== 4-hydroxy-tetrahydrodipicolinate synthase 1, chloroplastic (DHDPS1), Arabidopsis thaliana ==

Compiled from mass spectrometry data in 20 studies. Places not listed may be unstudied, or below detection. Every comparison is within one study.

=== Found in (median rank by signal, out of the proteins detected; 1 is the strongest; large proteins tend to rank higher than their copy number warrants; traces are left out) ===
  seed [#1000 of 7800 (1 study)]
  root [#960 of 6600 (5 studies, 620 to 4500)]
  shoot [#1200 of 6000 (3 studies, 1000 to 1900)]
  rosette [#930 of 2500 (1 study)]
  seedling [#2000 of 5400 (6 studies, 1100 to 3900)]
  leaf [#1800 of 2800 (1 study)]
  whole plant [#2900 of 4800 (4 studies, 2200 to 6200)]
  cell suspension culture [#3300 of 4800 (1 study)]

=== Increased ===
  seeds of Arabidopsis thaliana accession Cvi-0 | imbibed (48 h) vs after-ripened seeds, monosomal fraction | 2.1-fold (n=3)
  Arabidopsis thaliana Col-0 plants | carbon starvation vs control with carbon | 2.6-fold (n=4)
  Arabidopsis thaliana plants | carbon starvation vs control with carbon, in atg8 nine-gene mutant | 1.8-fold (n=4)

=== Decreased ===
  roots of 14-day-old Arabidopsis thaliana seedlings grown on MS Gelzan plates | proUBQ10::sfGFP-MfnG (OMY-producing) vs wild type | 1.6-fold (n=3)
  whole Arabidopsis thaliana plants | var1-1 mutant vs wild type, under cold stress at 12 °C | 2-fold (n=3)